## At3g11960 (Cleavage and polyadenylation specificity factor (CPSF) A subunit protein), Arabidopsis thaliana

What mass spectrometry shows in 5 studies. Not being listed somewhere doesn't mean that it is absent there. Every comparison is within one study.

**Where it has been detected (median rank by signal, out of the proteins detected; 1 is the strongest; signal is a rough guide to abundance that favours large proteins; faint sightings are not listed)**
• root [#4300 of 7600 (3 studies, 3700 to 5300)]
• seed [#5100 of 7800 (1 study)]

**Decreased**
• imbibed (48 h) vs after-ripened seeds, monosomal fraction, in seeds of Arabidopsis thaliana accession Cvi-0: 5.9-fold (n=3)